## Positive-ion metabolite differences between white- and orange-fleshed loquat (Eriobotrya japonica) cultivars

Fruits from white-fleshed and orange-fleshed loquat cultivars were freeze-dried and profiled by widely targeted UPLC-MS/MS in positive ion mode. No treatment was applied; the two groups are natural cultivar classes. White flesh is linked to variation in phytoene synthase 2A, an enzyme at the entry to carotenoid synthesis, so white fruit makes little carotenoid.

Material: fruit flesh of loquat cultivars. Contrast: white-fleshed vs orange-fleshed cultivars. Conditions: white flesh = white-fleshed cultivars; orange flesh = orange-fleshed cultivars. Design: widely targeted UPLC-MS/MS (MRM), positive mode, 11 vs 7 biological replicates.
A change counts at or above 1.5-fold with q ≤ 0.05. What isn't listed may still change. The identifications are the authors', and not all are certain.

Of 630 compounds compared, 12 were higher and 39 lower in “white flesh” than in “orange flesh”.

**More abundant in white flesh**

| compound | fold change | consistent replicates |
| --- | --- | --- |
| Leucocyanidin | 4.4x | 7/8 |
| Tyr-Ala-Phe | 2.9x | 10/11 |
| Putrescine | 2.5x | 10/11 |
| N-(gamma-Glutamyl)tyramine O-glucoside | 2.2x | 11/11 |
| O-Feruloyl 4-hydroxycoumarin | 2.1x | 11/11 |
| p-Coumaric acid | 1.9x | 10/11 |
| Morin 3-O-xyloside | 1.8x | 10/11 |
| Coumarin | 1.7x | 11/11 |
| Vicenin-2 | 1.7x | 11/11 |
| 5,7-Dihydroxy-4-methylcoumarin | 1.7x | 11/11 |
| O-Acetylserine | 1.6x | 11/11 |
| Aspartylproline | 1.5x | 11/11 |

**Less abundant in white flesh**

| molecule | fold change | consistent replicates |
| --- | --- | --- |
| Oxyphyllone F | 11x | 11/11 |
| Loliolide (tentative) or Epiloliolide (tentative) | 11x | 11/11 |
| Dihydroactinidiolide | 11x | 11/11 |
| 3-Hydroxy-beta-ionone 3-(6''-malonyl)glucoside | 7.6x | 11/11 |
| S-Allylcysteine | 4.5x | 10/11 |
| Adenosine (tentative) | 4x | 11/11 |
| 9-Ribofuranosyladenine (tentative) | 4x | 11/11 |
| Malonyl byzantionoside A (tentative) | 3.2x | 11/11 |
| N-Acetylputrescine | 2.8x | 10/11 |
| Arjungenin (tentative) | 2.8x | 10/11 |
| Eleutheroside B1 | 2.7x | 11/11 |
| S-Adenosylhomocysteine | 2.6x | 11/11 |
| 2-Aminopurine | 2.6x | 11/11 |
| IMP | 2.6x | 11/11 |
| 3-Oxo-alpha-ionol 3'-(6''-malonyl)glucoside | 2.5x | 11/11 |
| 2'-O-Methyladenosine | 2.4x | 11/11 |
| AMP | 2.4x | 11/11 |
| Eugenyl formate | 2.4x | 10/11 |
| 8-Methoxy-6,7-methylenedioxycoumarin | 2.4x | 10/11 |
| Val-Glu-Asn | 2.4x | 11/11 |
| 3-Hydroxyphenylalanine (tentative) | 2.4x | 10/11 |
| Tyrosine (tentative) | 2.3x | 10/11 |
| N-(2-Hydroxy-4-methoxyphenyl)acetamide | 2.3x | 10/11 |
| N-Benzylformamide | 2.3x | 10/11 |
| S-Methylcysteine | 2.3x | 10/11 |
| GMP | 2.3x | 11/11 |
| Cordycepin (tentative) or Deoxyadenosine (tentative) | 2.2x | 11/11 |
| Quercetin 3-O-galactoside (tentative) | 2.2x | 11/11 |
| 2,6-Diaminopimelic acid | 2.2x | 11/11 |
| Laricitrin 3-O-glucoside (tentative) or Patuletin 3-O-glucoside (tentative) | 2.1x | 10/10 |
| Comolactone D | 2x | 10/11 |
| Oleracone B | 2x | 11/11 |
| Rosmarinic acid | 1.9x | 11/11 |
| LPE 14:0 | 1.9x | 11/11 |
| O-Acetyljervine | 1.9x | 11/11 |
| Roxburic acid (tentative) | 1.8x | 10/11 |
| (1R,2R)-2-Hydroxy-1-methyl-2,3-dihydro-1H-indene-5-carboxylic acid | 1.8x | 10/10 |
| 6-O-Methylguanine | 1.7x | 11/11 |
| Nicotinic acid adenine dinucleotide | 1.7x | 11/11 |

Several carotenoid breakdown products are lower in white flesh: loliolide, dihydroactinidiolide, a malonylated 3-hydroxy-beta-ionone glucoside and a malonylated 3-oxo-alpha-ionol glucoside. This fits less carotenoid being available for cleavage. Purine nucleotides and nucleosides (AMP, IMP, GMP, adenosine, S-adenosylhomocysteine) are also lower, and adenosine and 9-ribofuranosyladenine change by the same amount, so they probably report one signal; cultivars also differ in genetic background beyond flesh colour.